**Saccharomyces cerevisiae TIM11, ATP synthase subunit e, mitochondrial [P81449]**

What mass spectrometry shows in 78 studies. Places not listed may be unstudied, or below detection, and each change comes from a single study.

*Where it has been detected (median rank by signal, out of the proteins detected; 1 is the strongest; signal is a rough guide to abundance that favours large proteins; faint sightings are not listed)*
- colonies | #220 of 2500 (1 study)
- meiotic cells | #460 of 2600 (1 study)
- cultured cells | #880 of 3200 (60 studies, middle half 520 to 1400)

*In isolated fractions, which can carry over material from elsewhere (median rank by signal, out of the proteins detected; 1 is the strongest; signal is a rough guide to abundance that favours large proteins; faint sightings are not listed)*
- cultured cells, mitochondria | #140 of 2600 (7 studies, 89 to 650)
- cultured cells, 3,000 g pellet | #210 of 3900 (1 study)
- cultured cells, 1,000 g pellet | #240 of 3900 (1 study)
- cultured cells, nucleus | #350 of 3300 (1 study)
- cultured cells, 6,000 g pellet | #550 of 4000 (1 study)
- cultured cells, insoluble fraction | #740 of 2800 (1 study)
- cultured cells, vacuolar membrane | #740 of 2600 (1 study)

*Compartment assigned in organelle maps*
- mitochondrion | yeast cells

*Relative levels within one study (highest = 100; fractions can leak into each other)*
- fractions of cultured cells: carbonate-washed membranes 100, ER membranes, Rtn1 immunoisolation 51, whole 36, crude membranes 30
- fractions of cultured cells: 3,000 g pellet 100, 1,000 g pellet 77, 6,000 g pellet 27, 12,000 g pellet 1

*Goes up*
- ethanol vs glucose as carbon source, wild type, in Saccharomyces cerevisiae cells: 8.9x (n=4)
- oleate vs glucose as carbon source, in whole cells of Saccharomyces cerevisiae strain BY4741: 2.1x (n=4)

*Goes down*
- 42 °C for 60 min vs 25 °C, Hsf1-depleted Msn2/4-deleted cells, in Saccharomyces cerevisiae cells: 1.7x (n=3)
- 37 °C for 60 min vs 25 °C, Hsf1-depleted Msn2/4-deleted cells, in Saccharomyces cerevisiae cells: 1.9x (n=3)
- 2 h recovery vs YPE growth, wild type, in Saccharomyces cerevisiae cells: 2.2x (n=3)
- 10 h vs 0 h in sporulation medium, in diploid SK1 budding yeast cells: 1.5x (n=3)
- PMR1 deletion vs wild type, in Saccharomyces cerevisiae cells grown on synthetic minimal glucose medium for 24 h: 1.6x (n=3)
- desiccated and rehydrated soluble fraction vs total lysate, in clarified lysate of Saccharomyces cerevisiae BY4742 cells from log-phase culture: 1.9x (n=3)

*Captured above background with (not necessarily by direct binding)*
- Aim11-HA pull-down vs empty vector, in anti-HA immunoprecipitates from isolated mitochondria of Saccharomyces cerevisiae: quantified only in Aim11-HA (n=2)

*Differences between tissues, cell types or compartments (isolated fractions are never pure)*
- Elo3-isolated ER membranes vs whole cell lysate, in Saccharomyces cerevisiae cells expressing Elo3 bait grown in SCD complete medium: 2.2x higher (n=3)
- Rtn1-isolated ER membranes vs whole cell lysate, in Saccharomyces cerevisiae cells expressing Rtn1 bait grown in SCD complete medium: 1.7x higher (n=3)

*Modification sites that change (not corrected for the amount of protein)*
- S90 phosphorylation (P81449): nitrogen starvation vs exponential growth, wild type, in Saccharomyces cerevisiae wild-type cells grown in synthetic dextrose complete medium: 2.4x lower (n=6)